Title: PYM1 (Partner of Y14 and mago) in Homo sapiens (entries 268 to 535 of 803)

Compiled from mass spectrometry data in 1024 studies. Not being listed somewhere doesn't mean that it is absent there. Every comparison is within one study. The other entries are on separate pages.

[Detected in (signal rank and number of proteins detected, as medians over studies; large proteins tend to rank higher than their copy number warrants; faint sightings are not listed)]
- OCI-AML2 cells	rank 1900 of 5200 (2 studies, 1800 to 2000)
- peripheral blood leukemia cells	rank 2000 of 5600 (3 studies, 1900 to 2100)
- OCI cells	rank 1400 of 2900 (1 study)
- bronchial epithelial cells (Homo sapiens with Severe acute respiratory syndrome coronavirus 2)	rank 1900 of 5400 (1 study)
- induced neurons	rank 2200 of 6700 (4 studies, 990 to 2300)
- primary hepatocytes	rank 1900 of 5400 (2 studies, 1900 to 2000)
- B cells	rank 1400 of 2900 (3 studies, 420 to 1400)
- glioma stem cells	rank 2400 of 8500 (2 studies, 1900 to 3000)
- 2102Ep cells	rank 1500 of 3200 (1 study)
- colorectal tumor	rank 2200 of 7000 (2 studies, 2000 to 2400)
- hepatocytes	rank 1700 of 4300 (6 studies, 1500 to 3100)
- P12-ICHIKAWA cells	rank 1500 of 3300 (1 study)
- brainstem organoids	rank 1500 of 3000 (1 study)
- H460 cells	rank 1800 of 4800 (2 studies, 1100 to 2600)
- A2780 cells	rank 2100 of 6100 (4 studies, 560 to 2700)
- articular chondrocytes	rank 2300 of 7200 (1 study)
- LUHMES cells	rank 1800 of 4700 (2 studies, 1500 to 2200)
- EA.hy926 cells	rank 2400 of 7900 (2 studies, 1600 to 3200)
- endothelial colony forming cells	rank 2400 of 8300 (1 study)
- nasal epithelium ALI culture (Homo sapiens with Severe acute respiratory syndrome coronavirus 2)	rank 1800 of 4300 (1 study)
- medulloblastoma	rank 2400 of 7700 (2 studies, 2200 to 2500)
- Ewing sarcoma cells	rank 2300 of 7300 (1 study)
- induced regulatory T cells	rank 1600 of 3500 (1 study)
- frontal lobe	rank 1500 of 3000 (1 study)
- H1299 cells	rank 2300 of 7500 (2 studies, 1800 to 2900)
- iPSC-derived cortical neurons	rank 2000 of 5500 (2 studies, 1500 to 2500)
- tumor interstitial fluid	rank 1300 of 2200 (1 study)
- SK-MEL-2 cells	rank 2200 of 6600 (1 study)
- prostate cancer cells	rank 2500 of 8400 (2 studies, 1400 to 3600)
- nasal epithelium ALI culture	rank 1800 of 4300 (1 study)
- H226 cells	rank 1500 of 3100 (1 study)
- liver metastasis	rank 2300 of 7000 (1 study)
- HEK293T cells	rank 2000 of 5500 (38 studies, middle half 1500 to 2400)
- hCMEC/D3 cells	rank 2000 of 5500 (2 studies)
- OPM-2 cells	rank 2500 of 8100 (1 study)
- T-ALL cells	rank 1900 of 4800 (2 studies, 1400 to 2400)
- BT40 cells	rank 1900 of 4600 (1 study)
- HEL cells	rank 2000 of 5500 (1 study)
- iPSC-derived dopaminergic neurons	rank 2600 of 8800 (1 study)
- U-87 MG cells	rank 2400 of 7400 (3 studies, 960 to 2400)
- MRC-5 cells	rank 2100 of 5900 (1 study)
- lymphoblastoid cells	rank 1700 of 3600 (2 studies, 1400 to 2000)
- BJ-5ta cells	rank 2200 of 6400 (1 study)
- choroid plexus organoids	rank 2200 of 6300 (1 study)
- DLD-1 cells	rank 1700 of 3800 (9 studies, middle half 1300 to 1800)
- A549 cells	rank 2200 of 6300 (25 studies, middle half 1800 to 2600)
- HEK293 cells	rank 2200 of 6400 (41 studies, middle half 1700 to 2900)
- activated CD4+ T cells	rank 1600 of 3400 (1 study)
- SK-N-SH cells (Homo sapiens with Severe acute respiratory syndrome coronavirus 2)	rank 1900 of 4600 (1 study)
- AC16 cells	rank 2200 of 6500 (2 studies, 2000 to 2500)
- U1 cells (Homo sapiens with Human immunodeficiency virus 1)	rank 2200 of 6400 (1 study)
- MOLT-4 cells	rank 2100 of 5600 (2 studies, 1800 to 2300)
- gastric cancer cell lines	rank 2400 of 7500 (1 study)
- Mono-Mac-6 cells	rank 2200 of 6000 (1 study)
- pancreatic β-like cell spheroids	rank 1400 of 2400 (1 study)
- pericytes	rank 2300 of 6500 (1 study)
- pancreatic tumor	rank 2600 of 8200 (2 studies, 2400 to 2800)
- SUP-T1 cells	rank 1500 of 2700 (2 studies, 990 to 2000)
- SW480 cells	rank 2400 of 7200 (6 studies, 2000 to 3300)
- HaCaT cells (Homo sapiens with Human alphaherpesvirus 1)	rank 2200 of 5800 (1 study)
- lentoid bodies	rank 2700 of 8700 (1 study)
- Caki-1 cells	rank 1700 of 3400 (1 study)
- cerebral organoids	rank 2200 of 6100 (7 studies, 850 to 2800)
- HMy2.C1R cells	rank 2500 of 7700 (1 study)
- cartilage chondrocytes	rank 1600 of 3100 (1 study)
- MOLM-13 cells	rank 2200 of 5800 (3 studies, 1600 to 2500)
- HAP1 cells	rank 2400 of 7100 (10 studies, middle half 2300 to 2900)
- lung	rank 1800 of 3900 (8 studies, middle half 1700 to 2400)
- A375 cells	rank 2200 of 6000 (13 studies, middle half 1800 to 2700)
- NB4 cells	rank 2200 of 6000 (1 study)
- trophoblast stem cells	rank 2100 of 5200 (2 studies)
- 143B cells	rank 2000 of 4500 (1 study)
- monocyte-derived macrophages	rank 2200 of 5700 (6 studies, 1500 to 3600)
- T2 cells	rank 2000 of 4700 (1 study)
- Huh7 cells (Homo sapiens with Zika virus)	rank 1200 of 1800 (1 study)
- liver	rank 2000 of 4900 (13 studies, middle half 1600 to 2600)
- peripheral blood mononuclear cells	rank 2200 of 5900 (5 studies, 890 to 2400)
- SU.86.86 cells	rank 2600 of 7900 (1 study)
- honeycomb cyst airway	rank 1700 of 3500 (1 study)
- OCI-AML5 cells	rank 2200 of 5900 (1 study)
- pancreas	rank 1800 of 3600 (6 studies, 1100 to 2200)
- RPTEC/TERT1 cells	rank 1700 of 3300 (2 studies, 1600 to 1800)
- LX-2 cells	rank 2500 of 7300 (2 studies, 2300 to 2700)
- A549 cells (Homo sapiens with Human adenovirus C serotype 5)	rank 2200 of 5600 (1 study)
- iPSC-derived microglia	rank 2400 of 6700 (2 studies, 2100 to 2800)
- coronary artery smooth muscle cells	rank 1800 of 3600 (2 studies, 1600 to 2000)
- Flp-In 293 cells	rank 2600 of 7700 (1 study)
- Huh7 cells (Homo sapiens with MERS coronavirus)	rank 2500 of 6900 (1 study)
- hepatocyte-like cells	rank 1700 of 3300 (1 study)
- memory T cells	rank 2200 of 5500 (1 study)
- kidney cortex	rank 1800 of 3600 (2 studies, 430 to 3100)
- NIH:OVCAR-3 cells	rank 2100 of 4900 (1 study)
- glioblastoma cells	rank 2500 of 7200 (3 studies, 2300 to 2900)
- RC-K8 cells	rank 2600 of 7800 (1 study)
- endometrium	rank 1900 of 4000 (1 study)
- dental pulp stem cells	rank 2000 of 4400 (1 study)
- HepaRG cells	rank 1500 of 2400 (1 study)
- PC-3 cells	rank 2500 of 6900 (7 studies, 1600 to 4500)
- esophageal epithelium	rank 1500 of 2500 (1 study)
- N/TERT keratinocytes	rank 2100 of 4700 (1 study)
- uterine fluid	rank 1500 of 2400 (1 study)
- Capan-2 cells	rank 1800 of 3700 (2 studies, 1600 to 2100)
- astrocytes	rank 2100 of 4800 (2 studies, 1100 to 3000)
- Jurkat cells	rank 2400 of 6200 (15 studies, middle half 1700 to 3000)
- dermal fibroblasts	rank 2300 of 5700 (8 studies, middle half 900 to 2800)
- bone marrow mesenchymal stromal cells	rank 2300 of 5800 (1 study)
- HFF-1 cells	rank 2200 of 5400 (3 studies, 1900 to 2200)
- SIG-M5 cells	rank 2300 of 5800 (1 study)
- SD-1 cells	rank 2300 of 5700 (1 study)
- exocrine pancreas parenchyma	rank 1500 of 2500 (1 study)
- SK-MEL-28 cells	rank 3200 of 11000 (1 study)
- naive T cells	rank 2200 of 5400 (1 study)
- HEK293 Flp-In cells	rank 2800 of 8400 (1 study)
- breast tumor	rank 2000 of 4500 (4 studies, 1500 to 2700)
- C-28/I2 cells	rank 1900 of 3800 (1 study)
- KARPAS-45 cells	rank 1800 of 3400 (1 study)
- Burkitt lymphoma tumor	rank 2100 of 4900 (1 study)
- CHME3 cells	rank 1900 of 3800 (1 study)
- DAOY cells	rank 2400 of 5900 (2 studies, 2300 to 2400)
- kidney endothelial cells	rank 2800 of 8500 (1 study)
- OVCAR-3 cells	rank 2900 of 8700 (2 studies, 1900 to 3900)
- GAMG cells	rank 2600 of 7400 (1 study)
- fibroblasts (Homo sapiens with Murine respirovirus)	rank 2600 of 7300 (1 study)
- HLE-B3 cells	rank 2100 of 4600 (1 study)
- OVCAR-8 cells	rank 2500 of 6300 (2 studies, 2200 to 2700)
- BEAS-2B cells	rank 2200 of 5100 (2 studies, 1300 to 3100)
- ovarian carcinoma	rank 2100 of 4400 (1 study)
- GSC456 glioblastoma stem cells	rank 2600 of 7000 (1 study)
- NCI-H2030 cells	rank 2400 of 6200 (1 study)
- THP-1 macrophages (Homo sapiens with Vaccinia virus)	rank 2600 of 7200 (1 study)
- iPS cells	rank 1800 of 3400 (5 studies, 1000 to 1900)
- GP2d cells	rank 2500 of 6200 (1 study)
- cortical organoids	rank 2200 of 4900 (3 studies, 2100 to 3300)
- A549 cells (Homo sapiens with Influenza A virus)	rank 2600 of 7100 (4 studies, 1600 to 4300)
- A549 cells (Homo sapiens with Simian adenovirus Y25 with Severe acute respiratory syndrome coronavirus 2)	rank 2500 of 6400 (1 study)
- monocyte-derived dendritic cells	rank 1400 of 2100 (1 study)
- hepatocyte spheroids	rank 1800 of 3400 (2 studies)
- U937 cells	rank 2300 of 5400 (6 studies, 860 to 3200)
- retinal pigment epithelium	rank 2600 of 7100 (1 study)
- OVSAHO cells	rank 2200 of 5000 (1 study)
- foreskin fibroblasts	rank 2200 of 4900 (2 studies, 1700 to 2700)
- dermal lymphatic endothelial cells	rank 2100 of 4600 (1 study)
- HCC1937 cells	rank 2000 of 4100 (1 study)
- MelJuSo cells	rank 2200 of 5000 (2 studies, 1700 to 2700)
- iPSC-derived neuronal cells	rank 2700 of 7600 (1 study)
- MDA-MB-468 cells	rank 2300 of 5400 (4 studies, 1700 to 2800)
- KCNR cells	rank 2900 of 8700 (1 study)
- PEER cells	rank 1800 of 3400 (1 study)
- chronic lymphocytic leukemia cells	rank 1900 of 3800 (3 studies, 1100 to 2600)
- HCCLM3 cells	rank 2400 of 5800 (1 study)
- OE19 cells	rank 1800 of 3200 (1 study)
- blood outgrowth endothelial cells	rank 2900 of 8300 (1 study)
- peripheral blood AML blasts	rank 2400 of 5500 (1 study)
- LP-1 cells	rank 2900 of 8100 (1 study)
- JHOC-5 cells	rank 2600 of 6900 (2 studies, 2500 to 2700)
- valve interstitial cells	rank 2800 of 7600 (1 study)
- 1321N1 cells	rank 3300 of 11000 (1 study)
- lung endothelial cells	rank 2900 of 8500 (1 study)
- ovarian clear cell carcinoma cells	rank 2500 of 6100 (1 study)
- pancreatic cancer cells	rank 2700 of 7000 (2 studies, 2500 to 2800)
- trophectoderm stem cells	rank 1700 of 3000 (1 study)
- ALL-SIL cells	rank 1800 of 3300 (1 study)
- testis	rank 2000 of 3900 (2 studies, 1400 to 2600)
- skin fibroblasts	rank 2100 of 4300 (6 studies, 1200 to 2500)
- KYSE-270 cells	rank 2900 of 8300 (1 study)
- CD8+ T cell clones	rank 1700 of 2800 (1 study)
- U251 cells	rank 2600 of 6600 (2 studies, 1900 to 3400)
- CD34+ bone marrow cells	rank 2100 of 4100 (1 study)
- K562 cells	rank 2500 of 6200 (17 studies, middle half 2000 to 3300)
- pheochromocytoma cells	rank 1900 of 3600 (1 study)
- hTERT RPE-1 cells	rank 2900 of 7800 (2 studies, 1900 to 3900)
- HK-2 cells (Homo sapiens with Severe acute respiratory syndrome coronavirus 2)	rank 2100 of 4300 (1 study)
- A549 cells (Homo sapiens with Severe acute respiratory syndrome coronavirus 2)	rank 2100 of 4100 (4 studies, 1900 to 2700)
- cardiac endothelial cells	rank 3000 of 8400 (1 study)
- HPAC cells	rank 2500 of 6100 (1 study)
- MCF10A cells	rank 1900 of 3400 (9 studies, middle half 1600 to 2000)
- liver endothelial cells	rank 3000 of 8400 (1 study)
- fibroblasts (Homo sapiens with human cytomegalovirus)	rank 2600 of 6600 (1 study)
- cortical plate	rank 1600 of 2600 (1 study)
- HPB-ALL cells	rank 1900 of 3200 (1 study)
- LOUCY cells	rank 2000 of 3600 (1 study)
- cultured breast cell line	rank 2700 of 6900 (1 study)
- melanoma	rank 2800 of 7300 (3 studies, 2200 to 3300)
- Kasumi-1 cells	rank 2200 of 4500 (3 studies, 1200 to 2500)
- keratinocytes	rank 2100 of 4200 (4 studies, 1200 to 3000)
- HMEC-1 cells	rank 1900 of 3300 (1 study)
- CCRF-CEM cells	rank 2000 of 3600 (1 study)
- WM239A cells	rank 2800 of 7200 (1 study)
- cardiac fibroblasts	rank 2100 of 3900 (1 study)
- H4 neuroglioma cells	rank 1900 of 3500 (1 study)
- pancreatic stroma	rank 2400 of 5300 (1 study)
- SK-N-BE(2) cells (Homo sapiens with Human alphaherpesvirus 3)	rank 2500 of 5600 (1 study)
- umbilical vein endothelial cells	rank 2600 of 5900 (3 studies, 1800 to 4400)
- PL-21 cells	rank 2500 of 5700 (1 study)
- skin-derived mast cells	rank 2100 of 4100 (1 study)
- SK-N-SH cells (Homo sapiens with Japanese encephalitis virus)	rank 1900 of 3200 (1 study)
- adrenal gland	rank 2800 of 6900 (2 studies, 1800 to 3800)
- synovial membrane	rank 2800 of 7000 (1 study)
- RS4;11 cells	rank 2600 of 5800 (1 study)
- SUIT-2 cells	rank 1700 of 2500 (1 study)
- iPSC-derived neural cells	rank 3100 of 8300 (1 study)
- dorsolateral prefrontal cortex	rank 1800 of 2800 (1 study)
- adipocytes	rank 2100 of 3700 (2 studies, 1500 to 2600)
- HGEK-16 gingival keratinocytes (Homo sapiens with Aggregatibacter actinomycetemcomitans)	rank 1900 of 3300 (1 study)
- aortic endothelial cells	rank 2700 of 6100 (2 studies, 2100 to 3200)
- myotubes	rank 2400 of 4800 (1 study)
- SK-N-SH cells (Homo sapiens with West Nile virus)	rank 1900 of 3200 (1 study)
- T24 cells	rank 2600 of 5700 (3 studies, 1300 to 3000)
- ECRF24 cells	rank 2000 of 3300 (1 study)
- metastatic pancreatic ductal adenocarcinoma tumor	rank 2800 of 7000 (1 study)
- KGN cells	rank 2300 of 4600 (2 studies, 1800 to 2800)
- A549 cells (Homo sapiens with Influenza B virus)	rank 2500 of 5300 (1 study)
- U2OS cells	rank 2800 of 6700 (12 studies, middle half 2500 to 3200)
- MM6 cells	rank 2600 of 5900 (1 study)
- circulating osteoprogenitor cells	rank 1800 of 2900 (1 study)
- ventricular zone	rank 1800 of 2600 (1 study)
- lung microvascular endothelial cells	rank 2300 of 4600 (1 study)
- A1847 cells	rank 2300 of 4400 (1 study)
- brain microvascular endothelial cells	rank 2400 of 4900 (5 studies, 1900 to 3100)
- CD8+ CAR-T cells	rank 2800 of 6400 (1 study)
- cultured cancer cells	rank 3200 of 8300 (1 study)
- MDA-MB-231 cells	rank 2400 of 4900 (25 studies, middle half 1900 to 3200)
- ACH-3P cells	rank 1800 of 2600 (1 study)
- acute myeloid leukemia cells	rank 2300 of 4300 (1 study)
- iPSC-derived astrocytes	rank 2900 of 6900 (3 studies, 2000 to 3100)
- brown adipocytes	rank 1900 of 3100 (1 study)
- transplanted colon organoids	rank 2400 of 4700 (1 study)
- midbrain organoids	rank 2300 of 4400 (2 studies, 1500 to 3100)
- olfactory neuroepithelial cells	rank 1900 of 2900 (1 study)
- ME-1 cells	rank 2700 of 5800 (1 study)
- HK-2 cells	rank 2400 of 4600 (2 studies, 1600 to 3100)
- 1BR3-hTERT cells	rank 3000 of 7400 (1 study)
- brain endothelial cells	rank 3300 of 8500 (1 study)
- kidney tubulointerstitium	rank 2900 of 6800 (1 study)
- HFF-1 cells (Homo sapiens with Human betaherpesvirus 5)	rank 2500 of 5100 (1 study)
- HPNE cells	rank 2500 of 4900 (1 study)
- glioblastoma tumor	rank 2000 of 3100 (1 study)
- HUVEC	rank 2900 of 6500 (5 studies, 2000 to 3100)
- OKF6/TERT1 cells	rank 2300 of 4100 (1 study)
- skeletal muscle myotubes	rank 2000 of 3300 (1 study)
- stratum corneum	rank 2100 of 3500 (1 study)
- neuroepithelial stem cells	rank 2000 of 3200 (1 study)
- AML cells	rank 2800 of 6000 (3 studies, 1000 to 3000)
- SK-MEL-239 cells	rank 2400 of 4700 (1 study)
- cancer-associated fibroblasts	rank 2900 of 6700 (2 studies, 2500 to 3300)
- urothelial tumor cells	rank 2200 of 3700 (1 study)
- iPSC-derived endothelial cells	rank 2900 of 6700 (1 study)
- AML blasts	rank 2700 of 5800 (2 studies, 2000 to 3500)
- fibroblasts	rank 3000 of 7000 (4 studies, 1200 to 5100)
- HSC-6 cells	rank 2000 of 3200 (1 study)
- SK-N-SH cells	rank 2100 of 3300 (1 study)
- aortic valve	rank 2200 of 3800 (1 study)
- WPMY-1 cells	rank 2000 of 3100 (1 study)
- MIA PaCa-2 cells	rank 2800 of 6100 (7 studies, 2100 to 3800)
- RPE1 cells	rank 2500 of 4600 (3 studies, 1700 to 3400)
- EOL-1 cells	rank 2800 of 5900 (1 study)
- PLB-985 cells	rank 2800 of 5900 (1 study)
- MEG-01 cells	rank 3100 of 7300 (2 studies, 3000 to 3300)
- QBI-293 cells	rank 3100 of 7000 (1 study)
- A-498 cells	rank 2700 of 5300 (2 studies, 2200 to 3200)
- bone marrow stromal stem cells	rank 2200 of 3700 (1 study)
- brain	rank 2800 of 5700 (2 studies, 2200 to 3300)
- KURAMOCHI cells	rank 2600 of 5100 (1 study)
- skull	rank 2700 of 5100 (1 study)
- neutrophils	rank 2100 of 3200 (3 studies, 530 to 2300)
- Hs 578T cells	rank 2800 of 5600 (2 studies, 2700 to 2900)
- urothelial cells	rank 3300 of 7500 (1 study)
- pluripotent stem cell-derived neurons	rank 2400 of 4100 (1 study)